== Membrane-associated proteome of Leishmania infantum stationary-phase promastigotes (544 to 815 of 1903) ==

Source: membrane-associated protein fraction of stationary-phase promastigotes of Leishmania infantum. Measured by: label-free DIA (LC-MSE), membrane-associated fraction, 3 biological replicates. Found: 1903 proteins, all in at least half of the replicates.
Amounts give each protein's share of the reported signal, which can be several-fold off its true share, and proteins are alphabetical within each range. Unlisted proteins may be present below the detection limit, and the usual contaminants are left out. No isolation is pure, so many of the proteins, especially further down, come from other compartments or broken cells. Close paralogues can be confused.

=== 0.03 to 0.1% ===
proteasome regulatory non-ATPase subunit 6, putative (LinJ.02.0340) [LinJ.02.0340:mRNA-p1]; TPR repeat/Tetratricopeptide repeat, putative (LinJ.04.0540) [LinJ.04.0540:mRNA-p1]; flavoprotein subunit-like protein (LinJ.07.0910) [LinJ.07.0910:mRNA-p1]; Present in the outer mitochondrial membrane proteome 10 (LinJ.09.1070) [LinJ.09.1070:mRNA-p1]; small GTP-binding protein Rab11, putative (LinJ.10.0960) [LinJ.10.0960:mRNA-p1]; mannose-specific lectin, putative (LinJ.13.0560) [LinJ.13.0560:mRNA-p1]; glutamate dehydrogenase (LinJ.15.1070) [LinJ.15.1070:mRNA-p1]; Elongation factor Tu, mitochondrial, putative (LinJ.18.0740) [LinJ.18.0740:mRNA-p1]; T-complex protein 1, delta subunit, putative (LinJ.21.1330) [LinJ.21.1330:mRNA-p1]; ATP synthase F1 subunit gamma protein, putative (LinJ.21.2140) [LinJ.21.2140:mRNA-p1]; ATP-binding cassette protein subfamily C, member 1, putative (LinJ.23.0230) [LinJ.23.0230:mRNA-p1]; ABC-thiol transporter (LinJ.23.0290) [LinJ.23.0290:mRNA-p1]; 60S ribosomal protein L17, putative (LinJ.24.0040) [LinJ.24.0040:mRNA-p1]; WD40/YVTN repeat-like-containing protein (LinJ.24.0120) [LinJ.24.0120:mRNA-p1]; transketolase (LinJ.24.2150) [LinJ.24.2150:mRNA-p1]; 40S ribosomal protein S16, putative (LinJ.26.0840) [LinJ.26.0840:mRNA-p1]; branched-chain amino acid aminotransferase, putative (LinJ.27.1950) [LinJ.27.1950:mRNA-p1]; ribosomal protein S20, putative (LinJ.28.1100) [LinJ.28.1100:mRNA-p1]; QA-SNARE protein putative (LinJ.29.0070) [LinJ.29.0070:mRNA-p1]; protein phosphatase 2C, putative (LinJ.32.1770) [LinJ.32.1770:mRNA-p1]; myosin XXI, putative (LinJ.32.4020) [LinJ.32.4020:mRNA-p1]; phosphoribosylpyrophosphate synthetase, putative (LinJ.33.2040) [LinJ.33.2040:mRNA-p1]; 60S ribosomal protein L32 (LinJ.35.2040) [LinJ.35.2040:mRNA-p1]; protein kinase A catalytic subunit isoform 1 (LinJ.35.4060) [LinJ.35.4060:mRNA-p1]; kinesin-D (LinJ.36.5380) [LinJ.36.5380:mRNA-p1]; NADH dehydrogenase, putative (LinJ.36.5620) [LinJ.36.5620:mRNA-p1]; dihydrolipoamide branched chain transacylase, putative (LmxM.05.0180) [LmxM.05.0180.1-p1]; sre-2/carboxylate carrier-like protein (LmxM.05.0680) [LmxM.05.0680.1-p1]; protein phosphatase type 1 regulator-like protein (LmxM.05.1210) [LmxM.05.1210.1-p1]; FAD binding domain containing protein, putative (LmxM.06.1240) [LmxM.06.1240.1-p1].
Golgi/lysosome glycoprotein 1, putative (LmxM.07.0080) [LmxM.07.0080.1-p1]; acetylornithine deacetylase-like protein (LmxM.07.0270) [LmxM.07.0270.1-p1]; translation initiation factor-like protein (LmxM.08.0550) [LmxM.08.0550.1-p1]; cathepsin L-like protease, putative (LmxM.08.1070) [LmxM.08.1070.1-p1]; mitogen-activated protein kinase (LmxM.10.0490) [LmxM.10.0490.1-p1]; glycerol-3-phosphate dehydrogenase (LmxM.10.0510) [LmxM.10.0510.1-p1]; hypothetical protein, conserved (LmxM.11.0260) [LmxM.11.0260.1-p1]; ABC transporter, putative (LmxM.11.1270) [LmxM.11.1270.1-p1]; ornithine decarboxylase, putative (LmxM.12.0280) [LmxM.12.0280.1-p1]; Flagellum attachment zone protein 2 (LmxM.12.1120) [LmxM.12.1120.1-p1]; NADH-cytochrome b5 reductase, putative (LmxM.13.1060) [LmxM.13.1060.1-p1]; hypothetical protein, conserved (LmxM.13.1360) [LmxM.13.1360.1-p1]; chaperonin TCP20, putative (LmxM.13.1660) [LmxM.13.1660.1-p1]; kinesin, putative (LmxM.14.0810) [LmxM.14.0810.1-p1]; kinesin K39, putative (LmxM.14.1120) [LmxM.14.1120.1-p1]; glutathione-S-transferase/glutaredoxin, putative (LmxM.14.1480) [LmxM.14.1480.1-p1]; signal peptidase subunit, putative (LmxM.15.0580) [LmxM.15.0580.1-p1]; tryparedoxin peroxidase (LmxM.15.1160) [LmxM.15.1160.1-p1]; 60S acidic ribosomal protein P2 (LmxM.15.1203) [LmxM.15.1203.1-p1]; hypothetical protein, conserved (LmxM.16.1070) [LmxM.16.1070.1-p1]; endoplasmic reticulum oxidoreductin, putative (LmxM.16.1530) [LmxM.16.1530.1-p1]; hypothetical protein, conserved (LmxM.17.0410) [LmxM.17.0410.1-p1]; eukaryotic translation initiation factor 3 subunit b (LmxM.17.1290) [LmxM.17.1290.1-p1]; HEAT repeats, putative (LmxM.18.0700) [LmxM.18.0700.1-p1]; UTP-glucose-1-phosphate uridylyltransferase 2, putative (LmxM.18.0990) [LmxM.18.0990.1-p1]; P-type H+-ATPase, putative (LmxM.18.1520) [LmxM.18.1520.1-p1]; hypothetical protein, unknown function (LmxM.18.1590) [LmxM.18.1590.1-p1]; Associated kinase of Tb14-3-3, putative (LmxM.19.0140) [LmxM.19.0140.1-p1]; major facilitator superfamily, putative (LmxM.20.0350) [LmxM.20.0350.1-p1]; hypothetical protein, unknown function (LmxM.20.0990) [LmxM.20.0990.1-p1].
coatomer beta subunit, putative (LmxM.20.1350) [LmxM.20.1350.1-p1]; CHAT domain containing protein, putative (LmxM.21.0180) [LmxM.21.0180.1-p1]; hypothetical protein, conserved (LmxM.21.0310) [LmxM.21.0310.1-p1]; adenylate kinase, putative (LmxM.21.1250) [LmxM.21.1250.1-p1]; cytochrome c oxidase subunit 10, putative (LmxM.23.0370) [LmxM.23.0370.1-p1]; kinesin-C (LmxM.23.0560) [LmxM.23.0560.1-p1]; mitochondrial RNA binding protein, putative (LmxM.23.0760) [LmxM.23.0760.1-p1]; hypothetical protein (LmxM.23.0870) [LmxM.23.0870.1-p1]; hypothetical protein, conserved (LmxM.23.1750) [LmxM.23.1750.1-p1]; Protein of unknown function (DUF3184), putative (LmxM.24.0450) [LmxM.24.0450.1-p1]; DNAJ domain protein, putative (LmxM.24.0520) [LmxM.24.0520.1-p1]; Putative intraflagellar transport protein F6 (LmxM.25.0200) [LmxM.25.0200.1-p1]; hypothetical protein, conserved (LmxM.25.2020) [LmxM.25.2020.1-p1]; hypothetical protein, conserved (LmxM.26.0500) [LmxM.26.0500.1-p1]; glutaredoxin, putative (LmxM.26.1540) [LmxM.26.1540.1-p1]; thimet oligopeptidase, putative (LmxM.26.1570) [LmxM.26.1570.1-p1]; Thioesterase-like superfamily, putative (LmxM.26.1940) [LmxM.26.1940.1-p1]; microtubule-associated protein, putative (LmxM.26.1950) [LmxM.26.1950.1-p1]; Mitochondrial SSU ribosomal protein, putative (LmxM.27.0630) [LmxM.27.0630.1-p1]; hypothetical protein, conserved (LmxM.27.1220) [LmxM.27.1220.1-p1]; Serine-threonine kinase receptor-associated protein, putative (LmxM.27.1250) [LmxM.27.1250.1-p1]; transcription elongation regulator-like protein (LmxM.27.2300) [LmxM.27.2300.1-p1]; DIS3-like exonuclease, putative (LmxM.28.0450) [LmxM.28.0450.1-p1]; dynein heavy chain, putative (LmxM.28.0610) [LmxM.28.0610.1-p1]; hypothetical protein, conserved (LmxM.28.1250) [LmxM.28.1250.1-p1]; Vacuolar proton pump subunit B, putative (LmxM.28.2430) [LmxM.28.2430.1-p1]; leucine-rich repeat protein, putative (LmxM.28.2580) [LmxM.28.2580.1-p1]; dynein heavy chain, putative (LmxM.28.2880) [LmxM.28.2880.1-p1]; 4-methyl-5(beta-hydroxyethyl)-thiazole monophosphate synthesis protein, putative (LmxM.29.0750) [LmxM.29.0750.1-p1]; succinyl-coa:3-ketoacid-coenzyme a transferase- like protein (LmxM.29.1940) [LmxM.29.1940.1-p1].
protein mkt1, putative (LmxM.29.3430) [LmxM.29.3430.1-p1]; cyclophilin, putative (LmxM.30.0050) [LmxM.30.0050.1-p1]; ADP-ribosylation factor, putative (LmxM.30.2280) [LmxM.30.2280.1-p1]; calreticulin, putative (LmxM.30.2600) [LmxM.30.2600.1-p1]; acetoin dehydrogenase e3 component-like protein (LmxM.30.2650) [LmxM.30.2650.1-p1]; hypothetical protein, conserved (LmxM.31.0840) [LmxM.31.0840.1-p1]; hypothetical protein, conserved (LmxM.31.1480) [LmxM.31.1480.1-p1]; Metalloprotease M41 FtsH, putative (LmxM.31.1500) [LmxM.31.1500.1-p1]; GPI transamidase component Tta1, putative (LmxM.31.2560) [LmxM.31.2560.1-p1]; glucosamine-6-phosphate isomerase, putative (LmxM.31.3260) [LmxM.31.3260.1-p1]; RGG-containing protein 2, putative (LmxM.32.0260) [LmxM.32.0260.1-p1]; autophagocytosis protein, putative (LmxM.32.0295) [LmxM.32.0295.1-p1]; enoyl-CoA hydratase/Enoyl-CoA isomerase/3- hydroxyacyl-CoA dehydrogenase, putative (LmxM.32.2600) [LmxM.32.2600.1-p1]; proteasome regulatory non-ATPase subunit 11, putative (LmxM.33.0650) [LmxM.33.0650.1-p1]; Flagellar attachment zone protein 1, putative (LmxM.33.0680) [LmxM.33.0680.1-p1]; hypothetical protein, conserved (LmxM.33.3040) [LmxM.33.3040.1-p1]; AAA domain containing protein, putative (LmxM.33.3110) [LmxM.33.3110.1-p1]; aldose 1-epimerase-like protein (LmxM.33.3380) [LmxM.33.3380.1-p1]; hypothetical protein, conserved (LmxM.33.3890) [LmxM.33.3890.1-p1]; Endonuclease/Exonuclease/phosphatase family, putative (LmxM.34.0710) [LmxM.34.0710.1-p1]; Selenoprotein T, putative (LmxM.34.1120) [LmxM.34.1120.1-p1]; oligosaccharyl transferase-like protein (LmxM.34.1130) [LmxM.34.1130.1-p1]; NADH-dependent fumarate reductase, putative (LmxM.34.1190) [LmxM.34.1190.1-p1]; Flagellar Member 5 (LmxM.34.2400) [LmxM.34.2400.1-p1]; 60S ribosomal subunit protein L31, putative (LmxM.34.3290) [LmxM.34.3290.1-p1]; peroxidase, putative (LmxM.34.3460) [LmxM.34.3460.1-p1]; proteasome alpha 1 subunit, putative (LmxM.34.4850) [LmxM.34.4850.1-p1]; isopentenyl-diphosphate delta-isomerase (type II), putative (LmxM.34.5330) [LmxM.34.5330.1-p1]; Dynein heavy chain and region D6 of dynein motor/Ankyrin repeats (3 copies), putative (LmxM.34.5340) [LmxM.34.5340.1-p1]; hypothetical protein, conserved (LmxM.36.0030) [LmxM.36.0030.1-p1].
translation elongation factor 1-beta, putative (LmxM.36.1430) [LmxM.36.1430.1-p1]; membrane-bound acid phosphatase 2, putative (LmxM.36.2590) [LmxM.36.2590.1-p1]; Enoyl-CoA hydratase/isomerase family/2-enoyl-CoA Hydratase C-terminal region, putative (LmxM.36.3280) [LmxM.36.3280.1-p1]; 2-oxoglutarate dehydrogenase E1 component, putative (LmxM.36.3470) [LmxM.36.3470.1-p1]; oxidoreductase, putative (LmxM.36.4170) [LmxM.36.4170.1-p1]; kinesin-D (LmxM.36.5150) [LmxM.36.5150.1-p1]; hypothetical protein, conserved (LmxM.36.5870) [LmxM.36.5870.1-p1]; CCR4-NOT transcription complex subunit 10, putative (LmxM.36.6100) [LmxM.36.6100.1-p1]; cytochrome b5-like Heme/Steroid binding domain containing protein, putative (LmxM.36.6670) [LmxM.36.6670.1-p1].

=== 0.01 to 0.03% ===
Legume-like lectin family, putative (LinJ.05.1070) [LinJ.05.1070:mRNA-p1]; WD domain, G-beta repeat, putative (LinJ.08.0420) [LinJ.08.0420:mRNA-p1]; CCR4-NOT transcription complex subunit 2, putative (LinJ.12.0300); tryparedoxin peroxidase (LinJ.15.1100) [LinJ.15.1100:mRNA-p1]; paraflagellar rod protein 2C (LinJ.16.1510) [LinJ.16.1510:mRNA-p1]; centrin-4, putative (LinJ.22.1260) [LinJ.22.1260:mRNA-p1]; hypothetical predicted multi-pass transmembrane protein (LinJ.24.1920) [LinJ.24.1920:mRNA-p1]; hypothetical protein, conserved (LinJ.26.1020) [LinJ.26.1020:mRNA-p1]; Proline dehydrogenase, mitochondrial (LinJ.26.1590) [LinJ.26.1590:mRNA-p1]; phosphatidylinositol (3,5) kinase, putative (LinJ.27.0750) [LinJ.27.0750:mRNA-p1]; cysteine peptidase, Clan CA, family C2, putative (LinJ.27.2520) [LinJ.27.2520.1-p1]; carnitine/choline acetyltransferase, putative (LinJ.29.1400) [LinJ.29.1400:mRNA-p1]; hypothetical protein, conserved (LinJ.29.2720) [LinJ.29.2720:mRNA-p1]; kinesin motor domain containing protein, putative (LinJ.32.0430) [LinJ.32.0430:mRNA-p1]; nuclear RNA binding domain (LinJ.32.0790) [LinJ.32.0790:mRNA-p1]; hypothetical protein, unknown function (LinJ.34.0410) [LinJ.34.0410:mRNA-p1]; ruvB-like DNA helicase, putative (LinJ.34.2440) [LinJ.34.2440:mRNA-p1]; Endonuclease/Exonuclease/phosphatase family, putative (LinJ.35.0720) [LinJ.35.0720:mRNA-p1]; aldose 1-epimerase-like protein (LinJ.35.1000) [LinJ.35.1000:mRNA-p1]; rieske iron-sulfur protein, mitochondrial precursor, putative (LinJ.35.1540) [LinJ.35.1540:mRNA-p1]; 40S ribosomal protein S10, putative (LinJ.36.1050) [LinJ.36.1050:mRNA-p1]; mitochondrial ATP-dependent zinc metallopeptidase, putative (LinJ.36.2850) [LinJ.36.2850:mRNA-p1]; hypothetical protein, conserved (LinJ.36.3450) [LinJ.36.3450:mRNA-p1]; hypothetical protein, conserved (LinJ.36.3540) [LinJ.36.3540:mRNA-p1]; Mitochondrial pyruvate carrier 1 (LmxM.01.0335) [LmxM.01.0335.1-p1]; hypothetical protein, conserved (LmxM.01.0390) [LmxM.01.0390.1-p1].
hypothetical protein (LmxM.01.0410) [LmxM.01.0410.1-p1]; conserved protein (LmxM.01.0460) [LmxM.01.0460.1-p1]; cAMP-specific phosphodiesterase, putative (LmxM.04.0030) [LmxM.04.0030.1-p1]; acyltransferase-like protein, copy 2 (LmxM.04.1050) [LmxM.04.1050.1-p1]; small GTP-binding protein, putative (LmxM.05.0030) [LmxM.05.0030.1-p1]; trypanothione reductase (LmxM.05.0350) [LmxM.05.0350.1-p1]; hypothetical protein, conserved (LmxM.05.0580) [LmxM.05.0580.1-p1]; surface antigen-like protein (LmxM.05.1215) [LmxM.05.1215.1-p1]; hypothetical protein, conserved (LmxM.06.0360) [LmxM.06.0360.1-p1]; dihydrofolate reductase-thymidylate synthase (LmxM.06.0860) [LmxM.06.0860.1-p1]; peripherally associated ATOM36 (LmxM.06.1100) [LmxM.06.1100.1-p1]; hypothetical protein, conserved (LmxM.06.1120) [LmxM.06.1120.1-p1]; acyl-CoA dehydrogenase, mitochondrial precursor, putative (LmxM.07.0460) [LmxM.07.0460.1-p1]; RNA binding protein-like protein (LmxM.07.1000) [LmxM.07.1000.1-p1]; tuzin, putative (LmxM.08.0790) [LmxM.08.0790.1-p1]; Putative intraflagellar transport protein B2 (LmxM.08_29.0150) [LmxM.08_29.0150.1-p1]; protein transport protein Sec24A, putative (LmxM.08_29.0220) [LmxM.08_29.0220.1-p1]; hypothetical protein (LmxM.08_29.0280) [LmxM.08_29.0280.1-p1]; hypothetical protein, conserved (LmxM.08_29.1820) [LmxM.08_29.1820.1-p1]; dynamin-1-like protein (LmxM.08_29.2200) [LmxM.08_29.2200.1-p1]; hypothetical protein, conserved (LmxM.09.0220) [LmxM.09.0220.1-p1]; elongation factor-1 gamma (LmxM.09.0970) [LmxM.09.0970.1-p1]; hypothetical protein, conserved (LmxM.09.1350) [LmxM.09.1350.1-p1]; hypothetical protein, unknown function (LmxM.09.1400) [LmxM.09.1400.1-p1]; ATP-binding cassette protein subfamily A, member 4, putative (LmxM.11.1250) [LmxM.11.1250.1-p1]; proteasome beta-1 subunit, putative (LmxM.12.0030) [LmxM.12.0030.1-p1].
Mitochondrial SSU ribosomal protein 29, putative (LmxM.12.0040) [LinJ.12.0004]; Present in the outer mitochondrial membrane proteome 18 (LmxM.12.0540) [LmxM.12.0540.1-p1]; promastigote surface antigen 38S (LmxM.12.0980) [LmxM.12.0980.1-p1]; ras-related protein RAB5B, putative (LmxM.13.0220) [LmxM.13.0220.1-p1]; Putative GTPase activating protein for Arf, putative (LmxM.13.0710) [LmxM.13.0710.1-p1]; endomembrane protein, putative (LmxM.13.1380) [LmxM.13.1380.1-p1]; Ion channel, putative (LmxM.14.0530) [LmxM.14.0530.1-p1]; fatty acid elongase, putative (LmxM.14.0670) [LmxM.14.0670.1-p1]; hypothetical protein, conserved (LmxM.14.1220) [LmxM.14.1220.1-p1]; myo-inositol-1-phosphate synthase (LmxM.14.1360) [LmxM.14.1360.1-p1]; hypothetical protein, conserved (LmxM.15.0410) [LmxM.15.0410.1-p1]; hypothetical protein, conserved (LmxM.15.0540) [LmxM.15.0540.1-p1]; tryparedoxin peroxidase (LmxM.15.1040) [LmxM.15.1040.1-p1]; hypothetical protein, conserved (LmxM.16.0010) [LmxM.16.0010.1-p1]; sucrose-phosphate synthase-like protein (LmxM.16.0950) [LmxM.16.0950.1-p1]; hypothetical protein, conserved (LmxM.16.0970) [LmxM.16.0970.1-p1]; hypothetical protein, conserved (LmxM.16.1490) [LmxM.16.1490.1-p1]; hypothetical protein, conserved (LmxM.16.1550) [LmxM.16.1550.1-p1]; Flagellar Member 3 (LmxM.16.1660) [LmxM.16.1660.1-p1]; hypothetical protein, conserved (LmxM.19.0520) [LmxM.19.0520.1-p1]; 4-coumarate:coa ligase-like protein (LmxM.19.0985) [LmxM.19.0985.1-p1]; 4-coumarate:coa ligase-like protein (LmxM.19.0995) [LmxM.19.0995.1-p1]; SSU ribosomal protein, mitochondrial, putative (LmxM.20.0510) [LmxM.20.0510.1-p1]; vesicular-fusion protein nsf, putative (LmxM.20.0810) [LmxM.20.0810.1-p1]; hypothetical protein, conserved (LmxM.21.0430) [LmxM.21.0430.1-p1]; Flagellum attachment zone protein 6 (LmxM.21.1240) [LmxM.21.1240.1-p1].
vesicle-associated membrane protein, putative (LmxM.21.1290) [LmxM.21.1290.1-p1]; malic enzyme (LmxM.24.0761) [LmxM.24.0761.1-p1]; Succinate dehydrogenase (LmxM.24.1630) [LmxM.24.1630.1-p1]; 60S ribosomal protein L12, putative (LmxM.24.2210) [LmxM.24.2210.1-p1]; electron transfer flavoprotein, putative (LmxM.25.0120) [LmxM.25.0120.1-p1]; epsin, putative (LmxM.25.0670) [LmxM.25.0670.1-p1]; hypothetical protein, conserved (LmxM.25.0715) [LmxM.25.0715.1-p1]; 2,4-dihydroxyhept-2-ene-1,7-dioic acid aldolase, putative (LmxM.25.2010) [LmxM.25.2010.1-p1]; hypothetical protein, conserved (LmxM.25.2410) [LmxM.25.2410.1-p1]; hypothetical protein, conserved (LmxM.26.1040) [LmxM.26.1040.1-p1]; hypothetical protein, conserved (LmxM.27.0200) [LmxM.27.0200.1-p1]; Repeat of unknown function (DUF1126)/EF-hand domain pair, putative (LmxM.27.0870) [LmxM.27.0870.1-p1]; 2-oxoglutarate dehydrogenase subunit, putative (LmxM.27.0880) [LmxM.27.0880.1-p1]; vesicular-fusion ATPase-like protein, putative (LmxM.27.1070) [LmxM.27.1070.1-p1]; proteasome regulatory non-ATP-ase subunit 3, putative (LmxM.27.1460) [LmxM.27.1460.1-p1]; inner dynein arm I1 intermediate chain, axonemal (LmxM.27.1630) [LmxM.27.1630.1-p1]; GTP binding protein, putative (LmxM.27.2330) [LmxM.27.2330.1-p1]; carbonic anhydrase-like protein (LmxM.28.0480) [LmxM.28.0480.1-p1]; hypothetical protein, conserved (LmxM.28.1550) [LmxM.28.1550.1-p1]; DEAD-box ATP-dependent RNA helicase, mitochondrial (LmxM.28.2080) [LmxM.28.2080.1-p1]; Low-affinity phosphate transporter PHO91 (LmxM.28.2930) [LmxM.28.2930.1-p1]; aspartyl-tRNA synthetase, putative (LmxM.29.0460) [LmxM.29.0460.1-p1]; hypothetical protein, conserved (LmxM.29.3320) [LmxM.29.3320.1-p1]; nucleolar protein, putative (LmxM.30.0190) [LmxM.30.0190.1-p1]; mannosyltransferase-like protein (LmxM.30.1880) [LmxM.30.1880.1-p1]; ethanolamine-phosphate cytidylyltransferase (LmxM.31.0890) [LmxM.31.0890.1-p1].
chaperonin containing t-complex protein, putative (LmxM.31.1000) [LmxM.31.1000.1-p1]; Nucleoporin NUP109 (LmxM.31.2780) [LmxM.31.2780.1-p1]; hypothetical protein, conserved (LmxM.31.2920) [LmxM.31.2920.1-p1]; dynein light intermediate chain, putative (LmxM.31.3230) [LmxM.31.3230.1-p1]; myosin XXI, putative (LmxM.31.3870) [LmxM.31.3870.1-p1]; hypothetical protein, conserved (LmxM.32.0010) [LmxM.32.0010.1-p1]; thiol-dependent reductase 1 (LmxM.32.0240) [LmxM.32.0240.1-p1]; 3-ketoacyl-CoA reductase, putative (LmxM.32.1590) [LmxM.32.1590.1-p1]; ATP synthase regulation protein NCA2, putative (LmxM.32.2360) [LmxM.32.2360.1-p1]; translation initiation factor IF-2, putative (LmxM.32.2740) [LmxM.32.2740.1-p1]; Holliday-junction resolvase-like of SPT6/SH2 domain containing protein, putative (LmxM.32.3090) [LmxM.32.3090.1-p1]; malate dehydrogenase (LmxM.33.0140) [LmxM.33.0140.1-p1]; hypothetical protein, unknown function (LmxM.33.0390) [LmxM.33.0390.1-p1]; NAD dependent epimerase/dehydratase family, putative (LmxM.33.3190) [LmxM.33.3190.1-p1]; hypothetical protein, conserved (LmxM.33.4100) [LmxM.33.4100.1-p1]; cell cycle sequence binding phosphoprotein (RBP33), putative (LmxM.34.0950) [LmxM.34.0950.1-p1]; aldose 1-epimerase, putative (LmxM.34.0970) [LmxM.34.0970.1-p1]; oligosaccharyl transferase-like protein (LmxM.34.1140) [LmxM.34.1140.1-p1]; ATPase family associated with various cellular activities (AAA), putative (LmxM.34.1260) [LmxM.34.1260.1-p1]; methyltransferase domain containing protein, putative (LmxM.34.1570) [LmxM.34.1570.1-p1]; QA-SNARE protein putative (LmxM.34.2720) [LmxM.34.2720.1-p1]; ubiquitin-activating enzyme E1, putative (LmxM.34.3060) [LmxM.34.3060.1-p1]; Chromosome passenger complex (CPC) protein INCENP N terminal, putative (LmxM.34.3940) [LmxM.34.3940.1-p1]; protein kinase, putative (LmxM.34.4000) [LmxM.34.4000.1-p1]; PGAP1-like protein, putative (LmxM.34.4350) [LmxM.34.4350.1-p1]; glyceraldehyde-3-phosphate dehydrogenase-like protein (LmxM.34.4750) [LmxM.34.4750.1-p1].
dolichyl-phosphate beta-D-mannosyltransferase precursor, conserved (LmxM.36.0220) [LmxM.36.0220.1-p1]; hypothetical protein, conserved (LmxM.36.0440) [LmxM.36.0440.1-p1]; ATP-dependent RNA helicase DBP2A, putative (LmxM.36.2130) [LmxM.36.2130.1-p1]; membrane-bound acid phosphatase precursor (LmxM.36.2570) [LmxM.36.2570.1-p1]; signal recognition particle receptor like protein, putative (LmxM.36.3570) [LmxM.36.3570.1-p1]; Snf7, putative (LmxM.36.3850) [LmxM.36.3850.1-p1]; asparaginase-like protein (LmxM.36.4430) [LmxM.36.4430.1-p1]; hypothetical protein, conserved (LmxM.36.4460) [LmxM.36.4460.1-p1]; Adaptor protein complex AP-3 subunit beta-3 (LmxM.36.5260) [LmxM.36.5260.1-p1]; eukaryotic translation initiation factor 4 gamma 4 (LmxM.36.6060) [LmxM.36.6060.1-p1]; GTPase activating protein, putative (LmxM.36.6370) [LmxM.36.6370.1-p1]; rib72 protein-like protein (LmxM.36.6380) [LmxM.36.6380.1-p1]; methyltransferase, putative (LmxM.36.6660) [LmxM.36.6660.1-p1].